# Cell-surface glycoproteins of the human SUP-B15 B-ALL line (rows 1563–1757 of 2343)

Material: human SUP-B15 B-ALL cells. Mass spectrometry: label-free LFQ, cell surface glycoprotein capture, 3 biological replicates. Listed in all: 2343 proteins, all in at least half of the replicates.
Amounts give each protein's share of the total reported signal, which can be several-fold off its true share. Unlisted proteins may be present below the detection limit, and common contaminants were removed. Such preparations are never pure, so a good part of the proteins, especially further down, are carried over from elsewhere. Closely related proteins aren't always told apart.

| Rank | Gene name | Description | Amount (ppm) | Found in |
| --- | --- | --- | --- | --- |
| 1563 | POLR1A | DNA-directed RNA polymerase I subunit RPA1 | 23 | 3/3 |
| 1564 | ZW10 | Centromere/kinetochore protein zw10 homolog | 23 | 3/3 |
| 1565 | APRT | Adenine phosphoribosyltransferase | 23 | 3/3 |
| 1566 | DNAJC7 | DnaJ homolog subfamily C member 7 | 23 | 3/3 |
| 1567 | GRPEL1 | GrpE protein homolog 1, mitochondrial | 23 | 3/3 |
| 1568 | GPAA1 | GPI-anchor transamidase component GPAA1 | 23 | 3/3 |
| 1569 | TM9SF1 | Transmembrane 9 superfamily member 1 | 23 | 3/3 |
| 1570 | PPP6R1 | Serine/threonine-protein phosphatase 6 regulatory subunit 1 | 23 | 3/3 |
| 1571 | ITM2B | Integral membrane protein 2B | 23 | 3/3 |
| 1572 | MTPAP | Poly(A) RNA polymerase, mitochondrial | 23 | 3/3 |
| 1573 | MRPS34 | Small ribosomal subunit protein mS34 | 23 | 3/3 |
| 1574 | PSPC1 | Paraspeckle component 1 | 23 | 3/3 |
| 1575 | DNAJA3 | DnaJ homolog subfamily A member 3, mitochondrial | 23 | 3/3 |
| 1576 | SUCLG1 | Succinate--CoA ligase [ADP/GDP-forming] subunit alpha, mitochondrial | 23 | 3/3 |
| 1577 | ADGRE2 | Adhesion G protein-coupled receptor E2 | 23 | 3/3 |
| 1578 | PTPMT1 | Phosphatidylglycerophosphatase and protein-tyrosine phosphatase 1 | 23 | 3/3 |
| 1579 | ITPR1 | Inositol 1,4,5-trisphosphate-gated calcium channel ITPR1 | 23 | 3/3 |
| 1580 | IPO9 | Importin-9 | 23 | 3/3 |
| 1581 | CUL4A | Cullin-4A | 23 | 3/3 |
| 1582 | DNAAF5 | Dynein axonemal assembly factor 5 | 23 | 3/3 |
| 1583 | UTP18 | U3 small nucleolar RNA-associated protein 18 homolog | 23 | 3/3 |
| 1584 | PTPRB | Receptor-type tyrosine-protein phosphatase beta | 23 | 3/3 |
| 1585 | MRPS18B | Small ribosomal subunit protein mS40 | 23 | 3/3 |
| 1586 | PSIP1 | PC4 and SFRS1-interacting protein | 23 | 3/3 |
| 1587 | SENP3 | Sentrin-specific protease 3 | 23 | 3/3 |
| 1588 | NSD2 | Histone-lysine N-methyltransferase NSD2 | 22 | 3/3 |
| 1589 | GTF3C5 | General transcription factor 3C polypeptide 5 | 22 | 3/3 |
| 1590 | NAA15 | N-alpha-acetyltransferase 15, NatA auxiliary subunit | 22 | 3/3 |
| 1591 | TP53BP1 | TP53-binding protein 1 | 22 | 3/3 |
| 1592 | TCL1A | T-cell leukemia/lymphoma protein 1A | 22 | 3/3 |
| 1593 | SEMA4C | Semaphorin-4C | 22 | 2/3 |
| 1594 | PFAS | Phosphoribosylformylglycinamidine synthase | 22 | 3/3 |
| 1595 | HSPA4 | Heat shock 70 kDa protein 4 | 22 | 3/3 |
| 1596 | GMFG | Glia maturation factor gamma | 22 | 3/3 |
| 1597 | RAB9A | Ras-related protein Rab-9A | 22 | 3/3 |
| 1598 | STX7 | Syntaxin-7 | 22 | 3/3 |
| 1599 | SAE1 | SUMO-activating enzyme subunit 1 | 22 | 3/3 |
| 1600 | STK26 | Serine/threonine-protein kinase 26 | 22 | 3/3 |
| 1601 | SMARCB1 | SWI/SNF-related matrix-associated actin-dependent regulator of chromatin subfamily B member 1 | 22 | 3/3 |
| 1602 | SIGIRR | Single Ig IL-1-related receptor | 22 | 3/3 |
| 1603 | GDI2 | Rab GDP dissociation inhibitor beta | 22 | 3/3 |
| 1604 | PHIP | PH-interacting protein | 22 | 3/3 |
| 1605 | NDUFS7 | NADH dehydrogenase [ubiquinone] iron-sulfur protein 7, mitochondrial | 22 | 2/3 |
| 1606 | SLC25A40 | Mitochondrial glutathione transporter SLC25A40 | 22 | 3/3 |
| 1607 | CALHM2 | Calcium homeostasis modulator protein 2 | 22 | 3/3 |
| 1608 | MRPL37 | Large ribosomal subunit protein mL37 | 22 | 3/3 |
| 1609 | F2RL3 | Proteinase-activated receptor 4 | 22 | 2/3 |
| 1610 | PPP2CA/PPP2CB | Serine/threonine-protein phosphatase 2A catalytic subunit alpha isoform | 22 | 3/3 |
| 1611 | AUP1 | Lipid droplet-regulating VLDL assembly factor AUP1 | 22 | 3/3 |
| 1612 | EIF2S2 | Eukaryotic translation initiation factor 2 subunit 2 | 22 | 3/3 |
| 1613 | NDUFAF1 | Complex I intermediate-associated protein 30, mitochondrial | 22 | 3/3 |
| 1614 | LSM12 | Protein LSM12 | 22 | 3/3 |
| 1615 | DDX52 | Probable ATP-dependent RNA helicase DDX52 | 22 | 3/3 |
| 1616 | LLGL1 | Lethal(2) giant larvae protein homolog 1 | 22 | 3/3 |
| 1617 | TMED1 | Transmembrane emp24 domain-containing protein 1 | 22 | 3/3 |
| 1618 | PCYOX1L | Prenylcysteine oxidase 1-like | 22 | 3/3 |
| 1619 | PPP1R12A | Protein phosphatase 1 regulatory subunit 12A | 22 | 3/3 |
| 1620 | EXOC4 | Exocyst complex component 4 | 22 | 3/3 |
| 1621 | TMCO1 | Calcium load-activated calcium channel | 22 | 3/3 |
| 1622 | HDHD5 | Haloacid dehalogenase-like hydrolase domain-containing 5 | 21 | 3/3 |
| 1623 | GPR107 | Protein GPR107 | 21 | 2/3 |
| 1624 | EMD | Emerin | 21 | 3/3 |
| 1625 | PRCP | Lysosomal Pro-X carboxypeptidase | 21 | 3/3 |
| 1626 | SF1 | Splicing factor 1 | 21 | 3/3 |
| 1627 | SEC23B | Protein transport protein Sec23B | 21 | 3/3 |
| 1628 | MRPS27 | Small ribosomal subunit protein mS27 | 21 | 3/3 |
| 1629 | BCR | Breakpoint cluster region protein | 21 | 3/3 |
| 1630 | PPM1G | Protein phosphatase 1G | 21 | 3/3 |
| 1631 | BZW1 | eIF5-mimic protein 2 | 21 | 3/3 |
| 1632 | LRIG1 | Leucine-rich repeats and immunoglobulin-like domains protein 1 | 21 | 3/3 |
| 1633 | PPP6C | Serine/threonine-protein phosphatase 6 catalytic subunit | 21 | 3/3 |
| 1634 | RTRAF | RNA transcription, translation and transport factor protein | 21 | 3/3 |
| 1635 | GRK6 | G protein-coupled receptor kinase 6 | 21 | 3/3 |
| 1636 | CD81 | CD81 antigen | 21 | 3/3 |
| 1637 | YBX1 | Y-box-binding protein 1 | 21 | 3/3 |
| 1638 | ALDH5A1 | Succinate-semialdehyde dehydrogenase, mitochondrial | 21 | 3/3 |
| 1639 | POLR2C | DNA-directed RNA polymerase II subunit RPB3 | 21 | 3/3 |
| 1640 | ADPGK | ADP-dependent glucokinase | 21 | 3/3 |
| 1641 | ACADM | Medium-chain specific acyl-CoA dehydrogenase, mitochondrial | 21 | 3/3 |
| 1642 | PNO1 | RNA-binding protein PNO1 | 21 | 3/3 |
| 1643 | ORAI3 | Protein orai-3 | 21 | 3/3 |
| 1644 | DOCK10 | Dedicator of cytokinesis protein 10 | 21 | 3/3 |
| 1645 | SLC9A7 | Sodium/hydrogen exchanger 7 | 21 | 3/3 |
| 1646 | SLC19A2 | Thiamine transporter 1 | 21 | 2/3 |
| 1647 | RAB3GAP1 | Rab3 GTPase-activating protein catalytic subunit | 21 | 3/3 |
| 1648 | PPP2R5D | Serine/threonine-protein phosphatase 2A 56 kDa regulatory subunit delta isoform | 20 | 3/3 |
| 1649 | MTOR | Serine/threonine-protein kinase mTOR | 20 | 3/3 |
| 1650 | MRPL24 | Large ribosomal subunit protein uL24m | 20 | 3/3 |
| 1651 | UTP6 | U3 small nucleolar RNA-associated protein 6 homolog | 20 | 3/3 |
| 1652 | DAP3 | Small ribosomal subunit protein mS29 | 20 | 3/3 |
| 1653 | MFN2 | Mitofusin-2 | 20 | 3/3 |
| 1654 | SYNE3 | Nesprin-3 | 20 | 3/3 |
| 1655 | PMPCA | Mitochondrial-processing peptidase subunit alpha | 20 | 3/3 |
| 1656 | EIF2AK2 | Interferon-induced, double-stranded RNA-activated protein kinase | 20 | 3/3 |
| 1657 | MCU | Calcium uniporter protein, mitochondrial | 20 | 3/3 |
| 1658 | GMPS | GMP synthase [glutamine-hydrolyzing] | 20 | 3/3 |
| 1659 | ABCB4 | Phosphatidylcholine translocator ABCB4 | 20 | 3/3 |
| 1660 | TBC1D10B | TBC1 domain family member 10B | 20 | 3/3 |
| 1661 | TBC1D24 | TBC1 domain family member 24 | 20 | 2/3 |
| 1662 | NDUFB5 | NADH dehydrogenase [ubiquinone] 1 beta subcomplex subunit 5, mitochondrial | 20 | 2/3 |
| 1663 | OTUB1 | Ubiquitin thioesterase OTUB1 | 20 | 3/3 |
| 1664 | ZNF281 | Zinc finger protein 281 | 20 | 3/3 |
| 1665 | RABL6 | Rab-like protein 6 | 20 | 3/3 |
| 1666 | ZNF146 | Zinc finger protein OZF | 20 | 3/3 |
| 1667 | NIBAN3 | Protein Niban 3 | 20 | 3/3 |
| 1668 | NCBP1 | Nuclear cap-binding protein subunit 1 | 20 | 3/3 |
| 1669 | SNRPC | U1 small nuclear ribonucleoprotein C | 20 | 3/3 |
| 1670 | BAX | Apoptosis regulator BAX | 20 | 3/3 |
| 1671 | MRPL9 | Large ribosomal subunit protein bL9m | 20 | 3/3 |
| 1672 | FTH1 | Ferritin heavy chain | 20 | 3/3 |
| 1673 | GNS | N-acetylglucosamine-6-sulfatase | 20 | 3/3 |
| 1674 | PPP1R18 | Phostensin | 20 | 3/3 |
| 1675 | PLAA | Phospholipase A-2-activating protein | 20 | 3/3 |
| 1676 | CNNM2 | Metal transporter CNNM2 | 20 | 3/3 |
| 1677 | TOR1A | Torsin-1A | 20 | 3/3 |
| 1678 | EIF5B | Eukaryotic translation initiation factor 5B | 19 | 3/3 |
| 1679 | EZR | Ezrin | 19 | 3/3 |
| 1680 | OLA1 | Obg-like ATPase 1 | 19 | 3/3 |
| 1681 | ARPC3 | Actin-related protein 2/3 complex subunit 3 | 19 | 3/3 |
| 1682 | EIF3M | Eukaryotic translation initiation factor 3 subunit M | 19 | 3/3 |
| 1683 | DUT | Deoxyuridine 5'-triphosphate nucleotidohydrolase, mitochondrial | 19 | 3/3 |
| 1684 | AGPAT5 | 1-acyl-sn-glycerol-3-phosphate acyltransferase epsilon | 19 | 3/3 |
| 1685 | LIPA | Lysosomal acid lipase/cholesteryl ester hydrolase | 19 | 2/3 |
| 1686 | REPIN1 | DNA-binding protein REPIN1 | 19 | 3/3 |
| 1687 | RAD50 | DNA repair protein RAD50 | 19 | 3/3 |
| 1688 | EHD1 | EH domain-containing protein 1 | 19 | 3/3 |
| 1689 | MRPL49 | Large ribosomal subunit protein mL49 | 19 | 3/3 |
| 1690 | WDR33 | pre-mRNA 3' end processing protein WDR33 | 19 | 3/3 |
| 1691 | NDUFB8 | NADH dehydrogenase [ubiquinone] 1 beta subcomplex subunit 8, mitochondrial | 19 | 3/3 |
| 1692 | RPS15 | Small ribosomal subunit protein uS19 | 19 | 3/3 |
| 1693 | ARF6 | ADP-ribosylation factor 6 | 19 | 3/3 |
| 1694 | PSMA6 | Proteasome subunit alpha type-6 | 19 | 3/3 |
| 1695 | ARHGEF6 | Rho guanine nucleotide exchange factor 6 | 19 | 3/3 |
| 1696 | ZNF207 | BUB3-interacting and GLEBS motif-containing protein ZNF207 | 19 | 3/3 |
| 1697 | AGK | Acylglycerol kinase, mitochondrial | 19 | 3/3 |
| 1698 | POP1 | Ribonucleases P/MRP protein subunit POP1 | 19 | 3/3 |
| 1699 | ABCB7 | Iron-sulfur clusters transporter ABCB7, mitochondrial | 19 | 3/3 |
| 1700 | PNPT1 | Polyribonucleotide nucleotidyltransferase 1, mitochondrial | 19 | 3/3 |
| 1701 | PSMD12 | 26S proteasome non-ATPase regulatory subunit 12 | 19 | 3/3 |
| 1702 | PRPF38B | Pre-mRNA-splicing factor 38B | 19 | 3/3 |
| 1703 | TRIM72 | Tripartite motif-containing protein 72 | 19 | 3/3 |
| 1704 | PIK3CD | Phosphatidylinositol 4,5-bisphosphate 3-kinase catalytic subunit delta isoform | 19 | 3/3 |
| 1705 | WAPL | Wings apart-like protein homolog | 19 | 3/3 |
| 1706 | SERINC1 | Serine incorporator 1 | 19 | 3/3 |
| 1707 | STRAP | Serine-threonine kinase receptor-associated protein | 19 | 3/3 |
| 1708 | ADSL | Adenylosuccinate lyase | 19 | 3/3 |
| 1709 | MARK2 | Serine/threonine-protein kinase MARK2 | 19 | 3/3 |
| 1710 | NDUFB3 | NADH dehydrogenase [ubiquinone] 1 beta subcomplex subunit 3 | 19 | 3/3 |
| 1711 | GLRX3 | Glutaredoxin-3 | 19 | 3/3 |
| 1712 | HAT1 | Histone acetyltransferase type B catalytic subunit | 19 | 3/3 |
| 1713 | TRABD | TraB domain-containing protein | 19 | 3/3 |
| 1714 | GLT8D1 | Glycosyltransferase 8 domain-containing protein 1 | 19 | 3/3 |
| 1715 | RBM4/RBM4B | RNA-binding protein 4 | 19 | 3/3 |
| 1716 | ZNF24 | Zinc finger protein 24 | 19 | 3/3 |
| 1717 | TUBB3 | Tubulin beta-3 chain | 18 | 3/3 |
| 1718 | IFITM3/IFITM1 | Interferon-induced transmembrane protein 3 | 18 | 3/3 |
| 1719 | ELOB | Elongin-B | 18 | 3/3 |
| 1720 | VAPB | Vesicle-associated membrane protein-associated protein B/C | 18 | 3/3 |
| 1721 | ARPC1B | Actin-related protein 2/3 complex subunit 1B | 18 | 3/3 |
| 1722 | POLR1C | DNA-directed RNA polymerases I and III subunit RPAC1 | 18 | 3/3 |
| 1723 | TELO2 | Telomere length regulation protein TEL2 homolog | 18 | 3/3 |
| 1724 | MRPS9 | Small ribosomal subunit protein uS9m | 18 | 3/3 |
| 1725 | ATP6V0D1 | V-type proton ATPase subunit d 1 | 18 | 3/3 |
| 1726 | SFXN4 | Sideroflexin-4 | 18 | 3/3 |
| 1727 | ATP6V1A | V-type proton ATPase catalytic subunit A | 18 | 3/3 |
| 1728 | MRPL39 | Large ribosomal subunit protein mL39 | 18 | 3/3 |
| 1729 | IRF2BP2 | Interferon regulatory factor 2-binding protein 2 | 18 | 3/3 |
| 1730 | CDK2 | Cyclin-dependent kinase 2 | 18 | 3/3 |
| 1731 | SCO1 | Protein SCO1 homolog, mitochondrial | 18 | 3/3 |
| 1732 | CORO7 | Coronin-7 | 18 | 3/3 |
| 1733 | SUZ12 | Polycomb protein SUZ12 | 18 | 3/3 |
| 1734 | CTR9 | RNA polymerase-associated protein CTR9 homolog | 18 | 3/3 |
| 1735 | TMEM63A | Mechanosensitive cation channel TMEM63A | 18 | 3/3 |
| 1736 | KIF2C | Kinesin-like protein KIF2C | 18 | 3/3 |
| 1737 | POR | NADPH--cytochrome P450 reductase | 18 | 3/3 |
| 1738 | VPS4A | Vacuolar protein sorting-associated protein 4A | 18 | 3/3 |
| 1739 | MRPL22 | Large ribosomal subunit protein uL22m | 18 | 3/3 |
| 1740 | SRPK1 | SRSF protein kinase 1 | 18 | 3/3 |
| 1741 | TMEM179B | Transmembrane protein 179B | 18 | 3/3 |
| 1742 | MRPS35 | Small ribosomal subunit protein mS35 | 18 | 3/3 |
| 1743 | KIF2A | Kinesin-like protein KIF2A | 18 | 3/3 |
| 1744 | NDRG1 | Protein NDRG1 | 18 | 3/3 |
| 1745 | UMPS | Uridine 5'-monophosphate synthase | 18 | 3/3 |
| 1746 | GATAD2A | Transcriptional repressor p66-alpha | 18 | 3/3 |
| 1747 | CAPRIN1 | Caprin-1 | 18 | 3/3 |
| 1748 | BPTF | Nucleosome-remodeling factor subunit BPTF | 18 | 3/3 |
| 1749 | DHX37 | Probable ATP-dependent RNA helicase DHX37 | 18 | 3/3 |
| 1750 | RAB27A | Ras-related protein Rab-27A | 18 | 3/3 |
| 1751 | XAB2 | Pre-mRNA-splicing factor SYF1 | 17 | 3/3 |
| 1752 | SGPL1 | Sphingosine-1-phosphate lyase 1 | 17 | 3/3 |
| 1753 | SUMF2 | Inactive C-alpha-formylglycine-generating enzyme 2 | 17 | 3/3 |
| 1754 | LILRB4 | Leukocyte immunoglobulin-like receptor subfamily B member 4 | 17 | 3/3 |
| 1755 | FAM162A | Protein FAM162A | 17 | 2/3 |
| 1756 | FTL | Ferritin light chain | 17 | 3/3 |
| 1757 | DIS3 | Exosome complex exonuclease RRP44 | 17 | 3/3 |